## Ecsit Evolutionarily conserved signaling intermediate in Toll pathway, mitochondrial, Mus musculus

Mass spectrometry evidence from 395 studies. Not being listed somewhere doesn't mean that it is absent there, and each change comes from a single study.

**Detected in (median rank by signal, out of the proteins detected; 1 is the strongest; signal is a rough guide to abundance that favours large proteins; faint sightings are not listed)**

* hepatoma cells: no. 970 of 8600 (1 study)
* adipose tissue: no. 960 of 6500 (1 study)
* cardiomyocytes: no. 910 of 5500 (3 studies, 740 to 1800)
* kidney tubules: no. 1000 of 6100 (2 studies, 940 to 1100)
* brown adipose tissue: no. 960 of 4300 (11 studies, middle half 840 to 1200)
* right ventricle: no. 1100 of 4800 (4 studies, 580 to 1400)
* blastocyst: no. 1300 of 5200 (2 studies, 930 to 1700)
* left ventricle: no. 1300 of 4700 (6 studies, 600 to 1400)
* bone marrow inflammatory monocytes: no. 1800 of 6700 (1 study)
* heart: no. 1300 of 3600 (31 studies, middle half 1200 to 1600)
* gonadal adipose tissue: no. 1800 of 6400 (1 study)
* left atrium: no. 1600 of 5300 (2 studies, 1100 to 2200)
* right atrium: no. 1700 of 5500 (2 studies, 1200 to 2300)
* hepatocytes: no. 1700 of 4900 (4 studies, 1200 to 2000)
* colon epithelium (Mus musculus with Citrobacter rodentium): no. 1900 of 6300 (1 study)
* colon epithelial cells: no. 2000 of 6800 (3 studies, 1600 to 2800)
* spermatocytes: no. 2100 of 7000 (1 study)
* subcutaneous white adipose tissue: no. 2000 of 6100 (3 studies, 1800 to 3500)
* skeletal muscle fibers: no. 1100 of 1800 (1 study)
* Purkinje cells: no. 1400 of 2600 (1 study)
* soleus muscle: no. 1800 of 4900 (4 studies, 1700 to 2200)
* kidney: no. 2000 of 5500 (20 studies, middle half 1600 to 2100)
* heart left ventricle: no. 1600 of 3500 (4 studies, 870 to 2900)
* late 1-cell embryo: no. 1900 of 5200 (2 studies, 340 to 3500)
* large intestine: no. 2300 of 7300 (1 study)
* small intestine epithelium: no. 1900 of 4900 (1 study)
* C2C12 myotubes: no. 2000 of 5300 (2 studies, 1900 to 2200)
* diaphragm: no. 2200 of 6100 (1 study)
* subcutaneous adipose tissue: no. 2700 of 8700 (1 study)
* primary neurons: no. 2700 of 9200 (1 study)
* Y1 cells: no. 1700 of 3400 (1 study)
* Neuro-2a cells: no. 2100 of 5200 (2 studies, 2100 to 2200)
* IMG microglial cells: no. 2600 of 7700 (2 studies, 2400 to 2900)
* hematopoietic progenitor cells: no. 2400 of 6600 (1 study)
* MIN6 cells: no. 2800 of 8300 (1 study)
* tibialis anterior muscle: no. 1700 of 3000 (1 study)
* small intestine: no. 2400 of 6000 (2 studies, 2300 to 2500)
* immortalized macrophages: no. 2200 of 4900 (1 study)
* gastrocnemius muscle: no. 1900 of 3800 (4 studies, 1500 to 3100)
* jejunum: no. 2700 of 7600 (2 studies, 2500 to 2900)
* liver: no. 2300 of 5300 (64 studies, middle half 2000 to 2500)
* skeletal muscle: no. 1900 of 3800 (8 studies, middle half 1700 to 2100)
* brain endothelial cells: no. 2300 of 5500 (3 studies, 2200 to 2900)
* osteoclasts: no. 1800 of 3400 (1 study)
* heart infarct border zone: no. 1700 of 2900 (1 study)
* cortical neurons: no. 2500 of 6000 (5 studies, 2200 to 2800)
* KPK cells: no. 1900 of 3700 (1 study)
* dentate gyrus: no. 2200 of 4700 (1 study)
* glomerulus: no. 2300 of 5100 (4 studies, 1600 to 2900)
* KP-1 cells: no. 2000 of 3600 (1 study)
* hippocampal neurons: no. 2800 of 7300 (2 studies, 2300 to 3400)
* CLU177 cells: no. 2200 of 4100 (1 study)
* visceral adipose tissue: no. 3100 of 8700 (1 study)
* Hepa 1-6 cells: no. 3000 of 7800 (1 study)
* LM3 cells: no. 2600 of 5800 (1 study)
* cortical neurons (Mus musculus with West Nile virus): no. 2400 of 4800 (1 study)
* cortex: no. 2900 of 6700 (1 study)
* primary hepatocytes: no. 2500 of 4900 (2 studies)
* primary myoblasts: no. 2800 of 6000 (1 study)
* J774A.1 cells: no. 2800 of 5900 (1 study)
* glomeruli: no. 3600 of 9700 (1 study)
* quadriceps muscle: no. 2400 of 4200 (2 studies, 1800 to 2900)
* stomach: no. 3200 of 7700 (3 studies, 2300 to 4600)
* Th2 cells: no. 3100 of 7200 (2 studies, 2700 to 3500)
* gastric epithelial cells: no. 2400 of 4400 (1 study)
* embryonic cerebral cortex: no. 2900 of 6200 (2 studies, 2500 to 3200)
* GT1-7 cells: no. 2400 of 4200 (1 study)
* colon: no. 3600 of 9400 (2 studies, 3300 to 3900)
* gonadal white adipocytes: no. 3200 of 7600 (1 study)
* liver-recruited macrophages: no. 2500 of 4600 (1 study)
* kidney glomerulus: no. 3500 of 8800 (1 study)
* corpus callosum: no. 2500 of 4500 (1 study)
* mIMCD3 cells: no. 2800 of 5400 (1 study)
* fibroblasts: no. 3000 of 6400 (2 studies, 2900 to 3100)
* podocytes: no. 3200 of 7400 (1 study)
* thalamus: no. 3500 of 8800 (1 study)
* pancreatic islets: no. 3500 of 8400 (3 studies, 3100 to 3800)
* intestinal epithelial cells: no. 3300 of 7300 (1 study)
* sperm: no. 2500 of 4200 (1 study)
* RAW264.7 cells: no. 2900 of 5700 (2 studies, 2800 to 3100)
* hippocampus: no. 2800 of 5300 (19 studies, middle half 2500 to 3300)
* activated CD4+ T cells: no. 2700 of 4600 (2 studies, 2600 to 2800)
* blood progenitor cells: no. 3600 of 8300 (1 study)
* immortalized bone marrow-derived macrophages: no. 3000 of 5700 (2 studies, 2400 to 3600)
* dorsal root ganglion: no. 3500 of 7900 (3 studies, 3100 to 3900)
* prefrontal cortex: no. 3100 of 6300 (2 studies, 3000 to 3200)
* astrocytes: no. 3100 of 6200 (1 study)
* forebrain: no. 3400 of 7600 (1 study)
* retina: no. 3400 of 7300 (3 studies, 2300 to 4100)
* cortical cultures: no. 2600 of 4200 (1 study)
* cancer-associated fibroblasts: no. 3000 of 5500 (1 study)
* CD8+ T cells: no. 3400 of 6900 (10 studies, middle half 3200 to 3600)
* hypothalamus: no. 3300 of 6700 (4 studies, 2800 to 3400)
* paw skin: no. 3400 of 6900 (2 studies, 2800 to 4000)
* retinal progenitor cells: no. 2800 of 4700 (1 study)
* brain: no. 3200 of 6100 (19 studies, middle half 2800 to 3600)
* testis: no. 3800 of 8400 (3 studies, 3700 to 4200)
* intestinal organoids: no. 3000 of 5300 (2 studies, 2400 to 3700)
* C2C12 cells: no. 3500 of 7200 (1 study)
* spinal cord stem cell cultures: no. 2900 of 4900 (1 study)
* cerebellum: no. 3400 of 6500 (4 studies, 2500 to 3800)
* tenocytes: no. 3300 of 6200 (1 study)
* forebrain excitatory neurons: no. 2900 of 4700 (1 study)
* thoracic aorta: no. 3800 of 7900 (1 study)
* pancreatic epithelial cells: no. 3100 of 5400 (1 study)
* embryonic stem cells: no. 3200 of 5700 (14 studies, middle half 2800 to 3400)
* neural retina: no. 3400 of 6200 (2 studies, 2700 to 4100)
* NIH-3T3 cells: no. 3500 of 6800 (3 studies, 3000 to 3900)
* thymus: no. 3800 of 8000 (1 study)
* aorta: no. 3000 of 4800 (1 study)
* B16-F10 cells: no. 3700 of 7400 (1 study)
* NSC-34 cells: no. 3500 of 6300 (1 study)
* lung: no. 3900 of 8000 (4 studies, 1900 to 4900)
* BMA3.1A7 cells: no. 3200 of 5500 (1 study)
* naive CD4+ T cells: no. 2900 of 4500 (1 study)
* cardiac outflow tract: no. 3500 of 6200 (1 study)
* cortical cultures (Mus musculus with Human alphaherpesvirus 1): no. 2800 of 4100 (1 study)
* frontal cortex: no. 2900 of 4200 (1 study)
* Th17 cells: no. 3400 of 6000 (1 study)
* intestinal crypts: no. 2800 of 4100 (1 study)
* LLC cells: no. 3300 of 5500 (1 study)
* striatum: no. 4000 of 7800 (3 studies, 3400 to 4100)
* cytotoxic T cells: no. 3600 of 6600 (5 studies, 3300 to 4600)
* somites: no. 3900 of 7500 (1 study)
* embryonic fibroblasts: no. 3700 of 6800 (14 studies, middle half 3400 to 4200)
* B cells: no. 3800 of 7000 (2 studies, 3500 to 4100)
* Ba/F3 cells: no. 3400 of 5700 (1 study)
* anterior presomitic mesoderm: no. 3900 of 7500 (1 study)
* cerebral cortex: no. 3800 of 6900 (6 studies, 2500 to 4200)
* activated B cells: no. 4000 of 7800 (2 studies, 3300 to 4700)
* CD4+ T cells: no. 3900 of 7200 (4 studies, 3100 to 4100)
* ML-1 cells: no. 3900 of 7000 (1 study)
* epididymal white adipose tissue: no. 3600 of 6200 (3 studies, 3100 to 3700)
* pancreatic cancer cells: no. 3900 of 7100 (1 study)
* γδT17 cells: no. 3600 of 6100 (1 study)
* lung tumor: no. 3600 of 5500 (1 study)
* posterior presomitic mesoderm: no. 4100 of 7400 (1 study)
* CGR8 cells: no. 3700 of 6000 (1 study)
* intestine: no. 4300 of 7600 (3 studies, 3100 to 5200)
* spleen: no. 4400 of 8100 (7 studies, 2900 to 5200)
* spermatogonia: no. 3800 of 5900 (2 studies, 2900 to 4800)
* pluripotent stem cells: no. 4200 of 7000 (1 study)
* pancreas: no. 4400 of 7400 (2 studies, 4100 to 4700)
* lymph node T cells: no. 4300 of 7000 (1 study)
* ileum: no. 4000 of 6100 (1 study)
* T cells: no. 4000 of 6100 (3 studies, 2600 to 4200)
* MH22a cells: no. 4100 of 6300 (1 study)
* bone marrow: no. 4500 of 7600 (2 studies, 3300 to 5700)
* mini-oocytes: no. 4100 of 6000 (1 study)
* lung fibroblasts: no. 4400 of 7100 (1 study)
* sciatic nerve: no. 4400 of 7000 (3 studies, 3600 to 4500)
* N9 microglia: no. 4200 of 6300 (1 study)
* BV-2 cells: no. 4200 of 6200 (3 studies, 3300 to 4500)
* pelvis: no. 4200 of 6100 (1 study)
* distal colon: no. 4100 of 6000 (1 study)
* splenic red pulp macrophages: no. 4300 of 6400 (1 study)
* proximal colon: no. 4100 of 5900 (1 study)
* femur: no. 4300 of 6200 (1 study)
* bone marrow-derived macrophages: no. 5200 of 8000 (2 studies, 4700 to 5600)
* mammary xenograft tumor (Homo sapiens with Mus musculus): no. 5300 of 8300 (1 study)
* ovary: no. 5400 of 7900 (1 study)

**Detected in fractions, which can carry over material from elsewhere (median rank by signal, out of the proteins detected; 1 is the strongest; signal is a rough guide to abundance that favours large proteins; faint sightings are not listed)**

* heart, mitochondria: no. 260 of 1700 (3 studies, 250 to 410)
* brown adipose tissue, mitochondria: no. 290 of 1500 (3 studies, 95 to 390)
* brown adipocytes, mitochondria: no. 550 of 3200 (1 study)
* retina, membranes: no. 620 of 4200 (1 study)
* kidney, mitochondria: no. 450 of 1600 (1 study)
* heart, membranes: no. 760 of 3800 (2 studies, 550 to 960)
* mesothelial cells, membranes: no. 1300 of 6000 (1 study)
* GT1-7 cells, light organelle pellet: no. 1000 of 3500 (1 study)
* embryonic stem cells, nucleus: no. 1900 of 6700 (1 study)
* bone marrow, membranes: no. 2300 of 8500 (1 study)

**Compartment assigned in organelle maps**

* mitochondrion: cortical neurons, liver, E14TG2a cells

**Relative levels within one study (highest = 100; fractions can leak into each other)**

* right ventricle 100, left ventricle 95, left atrium 43, right atrium 39
* kidney 100, lung 59
* 4-cell embryo 100, late 2-cell embryo 91, morula 83, MII oocytes 81, down to blastocyst 32
* kidney 100, liver 64, brain 43
* heart 100, kidney 64, skeletal muscle 62, subcutaneous white adipose tissue 44, down to lung 14
* fractions of 4T1 cells: motile vesicles 100, blebbisomes 82, 2800 g pellet 37, small extracellular vesicles 32, down to large extracellular vesicles 8

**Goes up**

* primary B cells from mouse lymph nodes, activated in culture | LPS + IL-4 stimulation vs naive | 2.1x (n=3)
* primary B cells from mouse lymph nodes | activated vs naive | 1.7x (n=3)
* B cells purified from lymph nodes of adult C57BL/6 mice | anti-CD40 + IL-4 (40 h) vs naive | 2.1x (n=3)
* B cells purified from lymph nodes of adult C57BL/6 mice | anti-IgM + anti-CD40 + IL-4 (40 h) vs naive | 2x (n=3)
* B cells purified from lymph nodes of adult C57BL/6 mice | anti-IgM + IL-4 (40 h) vs naive | 1.9x (n=3)
* membrane fraction of bone marrow cells from INR leukemic mice co-cultured with bone marrow endothelial cells | Compound 27 Elovl1 inhibitor (7 days) vs vehicle | 1.8x (n=3)
* primary CD4+ T cells from mice transduced with an empty vector | CD3/CD28 activation for 48 h vs non-stimulated, empty vector | 1.5x (n=4)
* mouse embryonic fibroblasts and early iPSC colonies during reprogramming with Yamanaka factors | CYLD-deficient vs wild-type, day 3 of reprogramming | 1.8x (n=3)
* mouse embryonic fibroblasts and early iPSC colonies during reprogramming with Yamanaka factors | CYLD-deficient vs wild-type, day 4 of reprogramming | 1.7x (n=3)
* mouse embryonic fibroblasts and early iPSC colonies during reprogramming with Yamanaka factors | day 3 vs day 0 of reprogramming, CYLD-deficient | 1.8x (n=3)
* mouse embryonic stem cells (E14TG2a) differentiated towards epiblast-like cells | 48 h of epiblast-like cell induction vs untreated | 1.6x (n=4)
* mouse embryonic stem cells (E14TG2a) differentiated towards epiblast-like cells | 72 h of epiblast-like cell induction vs untreated | 1.6x (n=4)
* mouse E14Tg2a embryonic stem cells | serum/LIF steady state vs 2iL ground state | 1.7x (n=3)
* mouse E14Tg2a embryonic stem cells | epiblast-like stem cells (72 h) vs 2iL ground state | 2.1x (n=3)
* gastrocnemius muscle of adult male mice | COX10 knockout vs wild type | 1.8x (n=3)
* Percoll-purified mitochondria from hearts of mice | Lrpprc knockout vs control | 2.2x (n=3)
* kidney of C57BL/6J mice | 4 weeks vs 1 week of age | 1.8x (n=10)
* liver of male C57BL/6 mice | NPLC0393 vs no NPLC0393, both with CCl4 | 1.3x (n=3)
* liver of C57BL/6J mice | 4 weeks vs 1 week of age | 2.1x (n=10)
* liver of mice | liver-specific Lonp1 knockout vs wild type | 2.2x (n=3)
* mouse embryonic fibroblast (MEF) cells | osmotic stress (sucrose 450 mosm/L, 24 h) vs control medium, both mock transfected | 1.6x (n=5)
* mouse embryonic fibroblast (MEF) cells | osmotic stress (sucrose 450 mosm/L, 24 h) vs control medium, both Bpgm knockdown | 1.9x (n=5)
* mouse NIH-3T3 fibroblasts | valinomycin vs vehicle | 2.3x (n=3)
* primary hepatocytes isolated from liver of adult male C57BL/6NTac mice and 2D-cultured vs liver of adult male C57BL/6NTac mice | 24 h 2D culture of primary hepatocytes vs whole liver | 3.1x (n=8)
* subcutaneous white adipose tissue of male C57BL/6J mice | cold (5 °C) vs thermoneutral (30 °C), 3 weeks | 2.6x (n=5)
* white adipose tissue of mice | 5% protein vs 20% protein diet, both high-carbohydrate, wild type | 2.2x (n=4)

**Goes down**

* sorted CD45-intermediate B220-intermediate IgM-negative pro- and pre-B cell precursors from bone marrow of mice | leukemia with heterozygous mutant IL7R vs control pro/pre-B cells | 1.5x (n=3)
* in vitro activated cytotoxic T lymphocytes from mouse, maintained in IL-2 | Usp30 knockout vs wild type, IL-2 maintained | 4.6x (n=4)
* in vitro activated cytotoxic T lymphocytes from mouse, maintained in IL-2 | Usp30 knockout vs wild type, both restimulated with anti-CD3 for 4.5 h | 3.3x (n=4)
* in vitro activated cytotoxic T lymphocytes from mouse, maintained in IL-2 | Usp30 knockout vs wild type, both restimulated with anti-CD3 for 4.5 h plus cycloheximide | 5.5x (n=4)
* heart tissue of mice | heterozygous Chchd10 mutant knock-in vs wild type | 1.6x (n=4)
* Percoll-purified mitochondria from hearts of mice | Polrmt knockout vs control | 1.5x (n=9)
* NP-40 soluble fraction of left ventricles of 14-17 week old mice | Rbm20 R636Q knock-in vs wild type | 1.4x (n=6)
* kidney of adult mice | unilateral ureteral obstruction vs sham operation | quantified only in Sham (n=5)
* liver of BALB/c nude mice | SEKI melanoma xenograft cachexia vs tumour-free controls, males | 1.4x (n=2)
* liver of male C57BL/6 mice | CCl4 vs olive oil control | 1.5x (n=3)
* ultrapure mitochondria isolated from liver of adult male C57BL/6N mice on a high-fat diet | IMT vs vehicle, both on a high-fat diet | 1.8x (n=3)
* cytoplasmic fraction of livers from 3-month-old C57BL/6 mice | hepatocyte-specific Atg7 knockout vs control | 2x
* liver of adult male CD2F1 mice | C26 tumour-bearing cachexia vs PBS control, both vehicle-treated | 1.5x (n=4)
* mouse NIH-3T3 fibroblasts | valinomycin with oleic acid vs valinomycin alone | quantified only in Valinomycin (n=3)
* oocytes isolated from mouse ovaries | postnatal day 10 vs day 5 | 1.8x (n=6)
* right ventricle of mice | Pkp2 conditional knockout vs control | 1.4x (n=5)
* sorted male germ cells from mouse testis | round spermatids vs late diplotene spermatocytes | 2.9x (n=3)

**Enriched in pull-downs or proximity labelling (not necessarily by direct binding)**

* streptavidin pull-downs of mitochondrial proximity-labeled proteins from dissociated kidney cells of healthy C57BL/6 mice | photocatalyst CAT-S labeling vs no-catalyst control | 2.2x (n=3)
* antibody-guided proximity-labeling pull-downs from mouse RAW264.7 macrophage cells | SSBP1 antibody vs PABPC1 antibody | 3.4x (n=3)

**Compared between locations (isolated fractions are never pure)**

* extracellular vesicles from mouse 4T1 breast cancer cells | MoVes vs small EVs | 3.4x higher (n=3)
* extracellular vesicles from mouse 4T1 breast cancer cells | MoVes vs large EVs | 11x higher (n=3)
* Mus musculus | cTECs vs mTECs | 1.4x lower (n=3)
* Mus musculus | dorsal spinal cord vs dorsal root ganglia | 1.8x higher (n=6)
* Mus musculus | kidney vs brain | 1.5x higher (n=2)
* Mus musculus | kidney vs brain | 2.3x higher (n=2)
* Mus musculus nuclear extract | kidney vs liver, ZT4 | 1.6x higher (n=3)
* heart tissue of mice | left atrium vs left ventricle | 2.2x lower (n=3)
* hepatocytes sorted by CD73 and E-cadherin from mouse liver | lobule layer 8 vs lobule layer 1 | 1.7x lower (n=5)
* Mus musculus | liver vs brain | 1.5x higher (n=2)
* heart tissue of mice | right atrium vs right ventricle | 2.6x lower (n=3)
* soleus muscle of mice, dissected into parts | tendon vs muscle-tendon junction | 3.2x lower (n=4)